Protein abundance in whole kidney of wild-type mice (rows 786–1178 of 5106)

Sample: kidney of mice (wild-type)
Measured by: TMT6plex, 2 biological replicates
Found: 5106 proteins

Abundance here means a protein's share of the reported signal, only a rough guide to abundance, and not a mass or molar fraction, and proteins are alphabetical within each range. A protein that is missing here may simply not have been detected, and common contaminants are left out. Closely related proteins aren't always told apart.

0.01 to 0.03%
Abcc2 ATP-binding cassette sub-family C member 2 [Q8VI47]
Abce1 ATP-binding cassette sub-family E member 1 [P61222]
Acaa1a 3-ketoacyl-CoA thiolase A, peroxisomal [Q921H8]
Acin1 Apoptotic chromatin condensation inducer in the nucleus [Q9JIX8]
Acnat1 Acyl-coenzyme A amino acid N-acyltransferase 1 [A2AKK5]
Acot2 Acyl-coenzyme A thioesterase 2, mitochondrial [Q9QYR9]
Acsf3 Malonate--CoA ligase ACSF3, mitochondrial [Q3URE1]
Add3 Gamma-adducin [Q9QYB5]
Adsl Adenylosuccinate lyase [P54822]
Adss2 Adenylosuccinate synthetase isozyme 2 [P46664]
Afg3l1 Mitochondrial inner membrane m-AAA protease component AFG3L1 [Q920A7]
Agk Acylglycerol kinase, mitochondrial [Q9ESW4]
Agpat3 1-acyl-sn-glycerol-3-phosphate acyltransferase gamma [Q9D517]
Agps Alkyldihydroxyacetonephosphate synthase, peroxisomal [Q8C0I1]
Ahcyl1 S-adenosylhomocysteine hydrolase-like protein 1 [Q80SW1]
Ahcyl2 Putative adenosylhomocysteinase 3 [Q68FL4]
Ahsa1 Activator of 90 kDa heat shock protein ATPase homolog 1 [Q8BK64]
Aimp1 Aminoacyl tRNA synthase complex-interacting multifunctional protein 1 [P31230]
Akr1b7 Aldo-keto reductase family 1 member B7 [P21300]
Akr1c13 Aldo-keto reductase family 1 member C13 [Q8VC28]
Alad Delta-aminolevulinic acid dehydratase [P10518]
Ankfy1 Rabankyrin-5 [Q810B6]
Anxa1 Annexin A1 [P10107]
Anxa3 Annexin A3 [O35639]
Ap1s1 AP-1 complex subunit sigma-1A [P61967]
Ap3b1 AP-3 complex subunit beta-1 [Q9Z1T1]
Ap3d1 AP-3 complex subunit delta-1 [O54774]
Api5 Apoptosis inhibitor 5 [O35841]
Apoa1 Apolipoprotein A-I [Q00623]
Apoo MICOS complex subunit Mic26 [Q9DCZ4]
Apool MICOS complex subunit Mic27 [Q78IK4]
Aprt Adenine phosphoribosyltransferase [P08030]
Arhgap1 Rho GTPase-activating protein 1 [Q5FWK3]
Arpc4 Actin-related protein 2/3 complex subunit 4 [P59999]
Arpc5 Actin-related protein 2/3 complex subunit 5 [Q9CPW4]
Aspdh Aspartate dehydrogenase domain-containing protein [Q9DCQ2]
Atl3 Atlastin-3 [Q91YH5]
Atox1 Copper transport protein ATOX1 [O08997]
Atp13a1 Endoplasmic reticulum transmembrane helix translocase [Q9EPE9]
Atp5if1 ATPase inhibitor, mitochondrial [O35143]
Atp6v1g1 V-type proton ATPase subunit G 1 [Q9CR51]
B2m Beta-2-microglobulin [P01887]
Baiap2 BAR/IMD domain-containing adapter protein 2 [Q8BKX1]
Bcam Basal cell adhesion molecule [Q9R069]
Ca5b Carbonic anhydrase 5B, mitochondrial [Q9QZA0]
Calm2 Calmodulin-2 [P0DP27]
Capg Macrophage-capping protein [P24452]
Capn1 Calpain-1 catalytic subunit [O35350]
Cask Peripheral plasma membrane protein CASK [O70589]
Cavin1 Caveolae-associated protein 1 [O54724]
Cbr3 Carbonyl reductase [NADPH] 3 [Q8K354]
Cbr4 3-oxoacyl-[acyl-carrier-protein] reductase [Q91VT4]
Cdc37 Hsp90 co-chaperone Cdc37 [Q61081]
Cdc42bpb Serine/threonine-protein kinase MRCK beta [Q7TT50]
Cdh1 Cadherin-1 [P09803]
Ckap4 Cytoskeleton-associated protein 4 [Q8BMK4]
Clic5 Chloride intracellular channel protein 5 [Q8BXK9]
Clpp ATP-dependent Clp protease proteolytic subunit, mitochondrial [O88696]
Cltb Clathrin light chain B [Q6IRU5]
Cltrn Collectrin [Q9ESG4]
Cmpk2 UMP-CMP kinase 2, mitochondrial [Q3U5Q7]
Cnpy2 Protein canopy homolog 2 [Q9QXT0]
Coa7 Cytochrome c oxidase assembly factor 7 [Q921H9]
Cope Coatomer subunit epsilon [O89079]
Cops4 COP9 signalosome complex subunit 4 [O88544]
Cops6 COP9 signalosome complex subunit 6 [O88545]
Coq9 Ubiquinone biosynthesis protein COQ9, mitochondrial [Q8K1Z0]
Coro1b Coronin-1B [Q9WUM3]
Cox6a1 Cytochrome c oxidase subunit 6A1, mitochondrial [P43024]
Cpne3 Copine-3 [Q8BT60]
Cpox Oxygen-dependent coproporphyrinogen-III oxidase, mitochondrial [P36552]
Cpt1b Carnitine O-palmitoyltransferase 1, muscle isoform [Q924X2]
Crot Peroxisomal carnitine O-octanoyltransferase [Q9DC50]
Csde1 Cold shock domain-containing protein E1 [Q91W50]
Cse1l Exportin-2 [Q9ERK4]
Csnk2a1 Casein kinase II subunit alpha [Q60737]
Cstb Cystatin-B [Q62426]
Ctnnd1 Catenin delta-1 [P30999]
Ctsh Pro-cathepsin H [P49935]
Cul1 Cullin-1 [Q9WTX6]
Cul3 Cullin-3 [Q9JLV5]
Cyb5b Cytochrome b5 type B [Q9CQX2]
Cyb5r1 NADH-cytochrome b5 reductase 1 [Q9DB73]
Cyp51a1 Lanosterol 14-alpha demethylase [Q8K0C4]
Dab2 Disabled homolog 2 [P98078]
Dazap1 DAZ-associated protein 1 [Q9JII5]
Dctn2 Dynactin subunit 2 [Q99KJ8]
Ddah2 Putative hydrolase DDAH2 [Q99LD8]
Ddc Aromatic-L-amino-acid decarboxylase [O88533]
Ddx39b Spliceosome RNA helicase Ddx39b [Q9Z1N5]
Decr2 Peroxisomal 2,4-dienoyl-CoA reductase [(3E)-enoyl-CoA-producing] [Q9WV68]
Dek Protein DEK [Q7TNV0]
Dglucy D-glutamate cyclase, mitochondrial [Q8BH86]
Dhfr Dihydrofolate reductase [P00375]
Dlg1 Disks large homolog 1 [Q811D0]
Dnaja3 DnaJ homolog subfamily A member 3, mitochondrial [Q99M87]
Dnajc3 DnaJ homolog subfamily C member 3 [Q91YW3]
Dnm1l Dynamin-1-like protein [Q8K1M6]
Dnm2 Dynamin-2 [P39054]
Dock1 Dedicator of cytokinesis protein 1 [Q8BUR4]
Dst Dystonin [Q91ZU6]
Echdc1 Ethylmalonyl-CoA decarboxylase [Q9D9V3]
Echdc2 Enoyl-CoA hydratase domain-containing protein 2, mitochondrial [Q3TLP5]
Echdc3 Enoyl-CoA hydratase domain-containing protein 3, mitochondrial [Q9D7J9]
Ecpas Proteasome adapter and scaffold protein ECM29 [Q6PDI5]
Eftud2 116 kDa U5 small nuclear ribonucleoprotein component [O08810]
Ehd2 EH domain-containing protein 2 [Q8BH64]
Eif3d Eukaryotic translation initiation factor 3 subunit D [O70194]
Eif3h Eukaryotic translation initiation factor 3 subunit H [Q91WK2]
Eif3l Eukaryotic translation initiation factor 3 subunit L [Q8QZY1]
Eif4a2 Eukaryotic initiation factor 4A-II [P10630]
Eif4e Eukaryotic translation initiation factor 4E [P63073]
Eif4g1 Eukaryotic translation initiation factor 4 gamma 1 [Q6NZJ6]
Eif4g2 Eukaryotic translation initiation factor 4 gamma 2 [Q62448]
Eif5 Eukaryotic translation initiation factor 5 [P59325]
Elavl1 ELAV-like protein 1 [P70372]
Epb41l1 Band 4.1-like protein 1 [Q9Z2H5]
Eps8l2 Epidermal growth factor receptor kinase substrate 8-like protein 2 [Q99K30]
Erap1 Endoplasmic reticulum aminopeptidase 1 [Q9EQH2]
Erp44 Endoplasmic reticulum resident protein 44 [Q9D1Q6]
Ethe1 Persulfide dioxygenase ETHE1, mitochondrial [Q9DCM0]
Ewsr1 RNA-binding protein EWS [Q61545]
Farp1 FERM, ARHGEF and pleckstrin domain-containing protein 1 [F8VPU2]
Farsa Phenylalanine--tRNA ligase alpha subunit [Q8C0C7]
Fhl1 Four and a half LIM domains protein 1 [P97447]
Fkbp3 Peptidyl-prolyl cis-trans isomerase FKBP3 [Q62446]
Fkbp5 Peptidyl-prolyl cis-trans isomerase FKBP5 [Q64378]
Galk1 Galactokinase [Q9R0N0]
Galk2 N-acetylgalactosamine kinase [Q68FH4]
Gart Trifunctional purine biosynthetic protein adenosine-3 [Q64737]
Gas2 Growth arrest-specific protein 2 [P11862]
Gbe1 1,4-alpha-glucan-branching enzyme [Q9D6Y9]
Gcat 2-amino-3-ketobutyrate coenzyme A ligase, mitochondrial [O88986]
Gclm Glutamate--cysteine ligase regulatory subunit [O09172]
Gdi1 Rab GDP dissociation inhibitor alpha [P50396]
Gfpt1 Glutamine--fructose-6-phosphate aminotransferase [isomerizing] 1 [P47856]
Gimap4 GTPase IMAP family member 4 [Q99JY3]
Gipc2 PDZ domain-containing protein GIPC2 [Q9Z2H7]
Glb1 Beta-galactosidase [P23780]
Glo1 Lactoylglutathione lyase [Q9CPU0]
Glod5 Glyoxalase domain-containing protein 5 [Q9D8I3]
Gmfb Glia maturation factor beta [Q9CQI3]
Gmps GMP synthase [glutamine-hydrolyzing] [Q3THK7]
Gphn Gephyrin [Q8BUV3]
Grb2 Growth factor receptor-bound protein 2 [Q60631]
Gstp1 Glutathione S-transferase P 1 [P19157]
Gstt2 Glutathione S-transferase theta-2 [Q61133]
Gtf2i General transcription factor II-I [Q9ESZ8]
Hagh Hydroxyacylglutathione hydrolase, mitochondrial [Q99KB8]
Hint2 Adenosine 5'-monophosphoramidase HINT2 [Q9D0S9]
Hmgb2 High mobility group protein B2 [P30681]
Hmgcs1 Hydroxymethylglutaryl-CoA synthase, cytoplasmic [Q8JZK9]
Hnrnpll Heterogeneous nuclear ribonucleoprotein L-like [Q921F4]
Hprt1 Hypoxanthine-guanine phosphoribosyltransferase [P00493]
Hpx Hemopexin [Q91X72]
Hsd17b10 3-hydroxyacyl-CoA dehydrogenase type-2 [O08756]
Hsd17b12 Very-long-chain 3-oxoacyl-CoA reductase [O70503]
Hsd17b8 (3R)-3-hydroxyacyl-CoA dehydrogenase [P50171]
Hspa12a Heat shock 70 kDa protein 12A [Q8K0U4]
Igf2r Cation-independent mannose-6-phosphate receptor [Q07113]
Ilf3 Interleukin enhancer-binding factor 3 [Q9Z1X4]
Impa1 Inositol monophosphatase 1 [O55023]
Inmt Indolethylamine N-methyltransferase [P40936]
Irgm1 Immunity-related GTPase family M protein 1 [Q60766]
Isoc1 Isochorismatase domain-containing protein 1 [Q91V64]
Isoc2a Isochorismatase domain-containing protein 2A [P85094]
Ist1 IST1 homolog [Q9CX00]
Isyna1 Inositol-3-phosphate synthase 1 [Q9JHU9]
Itgav Integrin alpha-V [P43406]
Kctd12 BTB/POZ domain-containing protein KCTD12 [Q6WVG3]
Khdrbs1 KH domain-containing, RNA-binding, signal transduction-associated protein 1 [Q60749]
Khsrp Far upstream element-binding protein 2 [Q3U0V1]
Kmo Kynurenine 3-monooxygenase [Q91WN4]
Krt7 Keratin, type II cytoskeletal 7 [Q9DCV7]
L2hgdh L-2-hydroxyglutarate dehydrogenase, mitochondrial [Q91YP0]
L3hypdh Trans-L-3-hydroxyproline dehydratase [Q9CXA2]
Lars1 Leucine--tRNA ligase, cytoplasmic [Q8BMJ2]
Lars2 Probable leucine--tRNA ligase, mitochondrial [Q8VDC0]
Lbr Delta(14)-sterol reductase LBR [Q3U9G9]
Lgals1 Galectin-1 [P16045]
Llgl2 LLGL scribble cell polarity complex component 2 [Q3TJ91]
Lmna Prelamin-A/C [P48678]
Lpp Lipoma-preferred partner homolog [Q8BFW7]
Lrrc47 Leucine-rich repeat-containing protein 47 [Q505F5]
Lrrc59 Leucine-rich repeat-containing protein 59 [Q922Q8]
Lum Lumican [P51885]
Lypla1 Acyl-protein thioesterase 1 [P97823]
Man2a1 Alpha-mannosidase 2 [P27046]
Manf Mesencephalic astrocyte-derived neurotrophic factor [Q9CXI5]
Maoa Amine oxidase [flavin-containing] A [Q64133]
Mapk14 Mitogen-activated protein kinase 14 [P47811]
Mapre1 Microtubule-associated protein RP/EB family member 1 [Q61166]
Mat2a S-adenosylmethionine synthase isoform type-2 [Q3THS6]
Matr3 Matrin-3 [Q8K310]
Me3 NADP-dependent malic enzyme, mitochondrial [Q8BMF3]
Mecr Enoyl-[acyl-carrier-protein] reductase, mitochondrial [Q9DCS3]
Metap1 Methionine aminopeptidase 1 [Q8BP48]
Metap2 Methionine aminopeptidase 2 [O08663]
Mettl26 Methyltransferase-like 26 [Q9DCS2]
Mlec Malectin [Q6ZQI3]
Mpi Mannose-6-phosphate isomerase [Q924M7]
Mpst 3-mercaptopyruvate sulfurtransferase [Q99J99]
Mrpl39 Large ribosomal subunit protein mL39 [Q9JKF7]
Mtap S-methyl-5'-thioadenosine phosphorylase [Q9CQ65]
Mtatp8 ATP synthase F(0) complex subunit 8 [P03930]
Mtch1 Mitochondrial carrier homolog 1 [Q791T5]
Mtch2 Mitochondrial carrier homolog 2 [Q791V5]
Mtx1 Metaxin-1 [P47802]
Mvp Major vault protein [Q9EQK5]
Mybbp1a Myb-binding protein 1A [Q7TPV4]
Mydgf Myeloid-derived growth factor [Q9CPT4]
Myg1 MYG1 exonuclease [Q9JK81]
Myh10 Myosin-10 [Q61879]
Myl12b Myosin regulatory light chain 12B [Q3THE2]
Myof Myoferlin [Q69ZN7]
Naa15 N-alpha-acetyltransferase 15, NatA auxiliary subunit [Q80UM3]
Nadk2 NAD kinase 2, mitochondrial [Q8C5H8]
Nars1 Asparagine--tRNA ligase, cytoplasmic [Q8BP47]
Nasp Nuclear autoantigenic sperm protein [Q99MD9]
Naxe NAD(P)H-hydrate epimerase [Q8K4Z3]
Nckap1 Nck-associated protein 1 [P28660]
Ndufa11 NADH dehydrogenase [ubiquinone] 1 alpha subcomplex subunit 11 [Q9D8B4]
Ndufa2 NADH dehydrogenase [ubiquinone] 1 alpha subcomplex subunit 2 [Q9CQ75]
Ndufa5 NADH dehydrogenase [ubiquinone] 1 alpha subcomplex subunit 5 [Q9CPP6]
Ndufa7 NADH dehydrogenase [ubiquinone] 1 alpha subcomplex subunit 7 [Q9Z1P6]
Ndufb11 NADH dehydrogenase [ubiquinone] 1 beta subcomplex subunit 11, mitochondrial [O09111]
Ndufb3 NADH dehydrogenase [ubiquinone] 1 beta subcomplex subunit 3 [Q9CQZ6]
Ndufb8 NADH dehydrogenase [ubiquinone] 1 beta subcomplex subunit 8, mitochondrial [Q9D6J5]
Ndufs7 NADH dehydrogenase [ubiquinone] iron-sulfur protein 7, mitochondrial [Q9DC70]
Nfs1 Cysteine desulfurase [Q9Z1J3]
Niban1 Protein Niban 1 [Q3UW53]
Niban2 Protein Niban 2 [Q8R1F1]
Nit1 Deaminated glutathione amidase [Q8VDK1]
Nme1 Nucleoside diphosphate kinase A [P15532]
Npc2 NPC intracellular cholesterol transporter 2 [Q9Z0J0]
Nqo2 Ribosyldihydronicotinamide dehydrogenase [quinone] [Q9JI75]
Nrdc Nardilysin [Q8BHG1]
Nudc Nuclear migration protein nudC [O35685]
Nudt12 NAD-capped RNA hydrolase NUDT12 [Q9DCN1]
Nup93 Nuclear pore complex protein Nup93 [Q8BJ71]
Osbp Oxysterol-binding protein 1 [Q3B7Z2]
Osbpl8 Oxysterol-binding protein-related protein 8 [B9EJ86]
Pafah1b1 Platelet-activating factor acetylhydrolase IB subunit beta [P63005]
Pafah2 Platelet-activating factor acetylhydrolase 2, cytoplasmic [Q8VDG7]
Parva Alpha-parvin [Q9EPC1]
Pbld1 Phenazine biosynthesis-like domain-containing protein 1 [Q9DCG6]
Pck2 Phosphoenolpyruvate carboxykinase [GTP], mitochondrial [Q8BH04]
Pcyox1 Prenylcysteine oxidase 1 [Q9CQF9]
Pcyt2 Ethanolamine-phosphate cytidylyltransferase [Q922E4]
Pdcd6 Programmed cell death protein 6 [P12815]
Pdhx Pyruvate dehydrogenase protein X component, mitochondrial [Q8BKZ9]
Pgam2 Phosphoglycerate mutase 2 [O70250]
Pgm2 Phosphopentomutase [Q7TSV4]
Pgm3 Phosphoacetylglucosamine mutase [Q9CYR6]
Pgrmc1 Membrane-associated progesterone receptor component 1 [O55022]
Phgdh D-3-phosphoglycerate dehydrogenase [Q61753]
Pip4k2c Phosphatidylinositol 5-phosphate 4-kinase type-2 gamma [Q91XU3]
Pitpna Phosphatidylinositol transfer protein alpha isoform [P53810]
Plxnb2 Plexin-B2 [B2RXS4]
Pmpca Mitochondrial-processing peptidase subunit alpha [Q9DC61]
Pnpt1 Polyribonucleotide nucleotidyltransferase 1, mitochondrial [Q8K1R3]
Pon3 Serum paraoxonase/lactonase 3 [Q62087]
Ppcs Phosphopantothenate--cysteine ligase [Q8VDG5]
Ppid Peptidyl-prolyl cis-trans isomerase D [Q9CR16]
Ppif Peptidyl-prolyl cis-trans isomerase F, mitochondrial [Q99KR7]
Ppp5c Serine/threonine-protein phosphatase 5 [Q60676]
Prelp Prolargin [Q9JK53]
Prkar2a cAMP-dependent protein kinase type II-alpha regulatory subunit [P12367]
Prmt1 Protein arginine N-methyltransferase 1 [Q9JIF0]
Psat1 Phosphoserine aminotransferase [Q99K85]
Psma2 Proteasome subunit alpha type-2 [P49722]
Psma5 Proteasome subunit alpha type-5 [Q9Z2U1]
Psma6 Proteasome subunit alpha type-6 [Q9QUM9]
Psma7 Proteasome subunit alpha type-7 [Q9Z2U0]
Psmb2 Proteasome subunit beta type-2 [Q9R1P3]
Psmb3 Proteasome subunit beta type-3 [Q9R1P1]
Psmc1 26S proteasome regulatory subunit 4 [P62192]
Psmc3 26S proteasome regulatory subunit 6A [O88685]
Psmc5 26S proteasome regulatory subunit 8 [P62196]
Psmc6 26S proteasome regulatory subunit 10B [P62334]
Psmd7 26S proteasome non-ATPase regulatory subunit 7 [P26516]
Psmd8 26S proteasome non-ATPase regulatory subunit 8 [Q9CX56]
Psme2 Proteasome activator complex subunit 2 [P97372]
Ptk2b Protein-tyrosine kinase 2-beta [Q9QVP9]
Ptms Parathymosin [Q9D0J8]
Puf60 Poly(U)-binding-splicing factor PUF60 [Q3UEB3]
Pyroxd2 Pyridine nucleotide-disulfide oxidoreductase domain-containing protein 2 [Q3U4I7]
Qprt Nicotinate-nucleotide pyrophosphorylase [carboxylating] [Q91X91]
Rab10 Ras-related protein Rab-10 [P61027]
Rab18 Ras-related protein Rab-18 [P35293]
Rab1a Ras-related protein Rab-1A [P62821]
Rad23b UV excision repair protein RAD23 homolog B [P54728]
Ranbp1 Ran-specific GTPase-activating protein [P34022]
Ranbp2 E3 SUMO-protein ligase RanBP2 [Q9ERU9]
Rer1 Protein RER1 [Q9CQU3]
Rhot1 Mitochondrial Rho GTPase 1 [Q8BG51]
Rmdn1 Regulator of microtubule dynamics protein 1 [Q9DCV4]
Rpl11 Large ribosomal subunit protein uL5 [Q9CXW4]
Rpl12 Large ribosomal subunit protein uL11 [P35979]
Rpl14 Large ribosomal subunit protein eL14 [Q9CR57]
Rpl21 Large ribosomal subunit protein eL21 [O09167]
Rpl22 Large ribosomal subunit protein eL22 [P67984]
Rpl26 Large ribosomal subunit protein uL24 [P61255]
Rpl27a Large ribosomal subunit protein uL15 [P14115]
Rpl29 Large ribosomal subunit protein eL29 [P47915]
Rpl31 Large ribosomal subunit protein eL31 [P62900]
Rpl34 Large ribosomal subunit protein eL34 [Q9D1R9]
Rpl38 Large ribosomal subunit protein eL38 [Q9JJI8]
Rps17 Small ribosomal subunit protein eS17 [P63276]
Rps21 Small ribosomal subunit protein eS21 [Q9CQR2]
Rps24 Small ribosomal subunit protein eS24 [P62849]
Rps26 Small ribosomal subunit protein eS26 [P62855]
Rps29 Small ribosomal subunit protein uS14 [P62274]
Rps6 Small ribosomal subunit protein eS6 [P62754]
Rps6ka3 Ribosomal protein S6 kinase alpha-3 [P18654]
Rsu1 Ras suppressor protein 1 [Q01730]
Rtn4ip1 NAD(P)H oxidoreductase RTN4IP1, mitochondrial [Q924D0]
RTRAF RNA transcription, translation and transport factor protein [Q9CQE8]
Ruvbl2 RuvB-like 2 [Q9WTM5]
S100a6 Protein S100-A6 [P14069]
Sae1 SUMO-activating enzyme subunit 1 [Q9R1T2]
Sar1b Small COPII coat GTPase SAR1B [Q9CQC9]
Sars1 Serine--tRNA ligase, cytoplasmic [P26638]
Scpep1 Retinoid-inducible serine carboxypeptidase [Q920A5]
Scrn2 Secernin-2 [Q8VCA8]
Sec13 Protein SEC13 homolog [Q9D1M0]
Sec23a Protein transport protein Sec23A [Q01405]
Sec23b Protein transport protein Sec23B [Q9D662]
Sephs1 Selenide, water dikinase 1 [Q8BH69]
Serpinb1a Leukocyte elastase inhibitor A [Q9D154]
Serpinc1 Antithrombin-III [P32261]
Sf3b1 Splicing factor 3B subunit 1 [Q99NB9]
Skp1 S-phase kinase-associated protein 1 [Q9WTX5]
Slc22a12 Solute carrier family 22 member 12 [Q8CFZ5]
Slc22a2 Solute carrier family 22 member 2 [O70577]
Slc25a1 Tricarboxylate transport protein, mitochondrial [Q8JZU2]
Slc25a15 Mitochondrial ornithine transporter 1 [Q9WVD5]
Slc25a20 Mitochondrial carnitine/acylcarnitine carrier protein [Q9Z2Z6]
Slc5a8 Sodium-coupled monocarboxylate transporter 1 [Q8BYF6]
Smc1a Structural maintenance of chromosomes protein 1A [Q9CU62]
Smc3 Structural maintenance of chromosomes protein 3 [Q9CW03]
Smpd2 Sphingomyelin phosphodiesterase 2 [O70572]
Snx4 Sorting nexin-4 [Q91YJ2]
Snx9 Sorting nexin-9 [Q91VH2]
Sptbn1 Spectrin beta chain, non-erythrocytic 1 [Q62261]
Srsf3 Serine/arginine-rich splicing factor 3 [P84104]
Ssb Lupus La protein homolog [P32067]
Ssr4 Translocon-associated protein subunit delta [Q62186]
Strap Serine-threonine kinase receptor-associated protein [Q9Z1Z2]
Stt3a Dolichyl-diphosphooligosaccharide--protein glycosyltransferase subunit STT3A [P46978]
Stxbp2 Syntaxin-binding protein 2 [Q64324]
Sub1 Activated RNA polymerase II transcriptional coactivator p15 [P11031]
Sugct Succinyl-CoA:glutarate CoA-transferase [Q7TNE1]
Syne2 Nesprin-2 [Q6ZWQ0]
Tars1 Threonine--tRNA ligase 1, cytoplasmic [Q9D0R2]
Tbcb Tubulin-folding cofactor B [Q9D1E6]
Tecr Very-long-chain enoyl-CoA reductase [Q9CY27]
Timm44 Mitochondrial import inner membrane translocase subunit TIM44 [O35857]
Tjp1 Tight junction protein 1 [P39447]
Tjp2 Tight junction protein 2 [Q9Z0U1]
Tm9sf2 Transmembrane 9 superfamily member 2 [P58021]
Tm9sf3 Transmembrane 9 superfamily member 3 [Q9ET30]
Tmed10 Transmembrane emp24 domain-containing protein 10 [Q9D1D4]
Tmed2 Transmembrane emp24 domain-containing protein 2 [Q9R0Q3]
Tmed4 Transmembrane emp24 domain-containing protein 4 [Q8R1V4]
Tmed9 Transmembrane emp24 domain-containing protein 9 [Q99KF1]
Tmlhe Trimethyllysine dioxygenase, mitochondrial [Q91ZE0]
Tmod3 Tropomodulin-3 [Q9JHJ0]
Tomm40 Mitochondrial import receptor subunit TOM40 homolog [Q9QYA2]
Tpm1 Tropomyosin alpha-1 chain [P58771]
Tpp2 Tripeptidyl-peptidase 2 [Q64514]
Tspan8 Tetraspanin-8 [Q8R3G9]
Tst Thiosulfate sulfurtransferase [P52196]
Tubb4b Tubulin beta-4B chain [P68372]
Tubb5 Tubulin beta-5 chain [P99024]
Twf1 Twinfilin-1 [Q91YR1]
Txndc5 Thioredoxin domain-containing protein 5 [Q91W90]
Txnrd1 Thioredoxin reductase 1, cytoplasmic [Q9JMH6]
U2af2 Splicing factor U2AF 65 kDa subunit [P26369]
Uba2 SUMO-activating enzyme subunit 2 [Q9Z1F9]
Ube2m NEDD8-conjugating enzyme Ubc12 [P61082]
Uchl3 Ubiquitin carboxyl-terminal hydrolase isozyme L3 [Q9JKB1]
Ufc1 Ubiquitin-fold modifier-conjugating enzyme 1 [Q9CR09]
Uqcr10 Cytochrome b-c1 complex subunit 9 [Q8R1I1]
Uqcrq Cytochrome b-c1 complex subunit 8 [Q9CQ69]
Vat1 Synaptic vesicle membrane protein VAT-1 homolog [Q62465]
Vbp1 Prefoldin subunit 3 [P61759]
Vps13c Intermembrane lipid transfer protein VPS13C [Q8BX70]
Vps26a Vacuolar protein sorting-associated protein 26A [P40336]
Wars1 Tryptophan--tRNA ligase, cytoplasmic [P32921]
Wdr13 WD repeat-containing protein 13 [Q91V09]
Ywhag 14-3-3 protein gamma [P61982]
Ywhah 14-3-3 protein eta [P68510]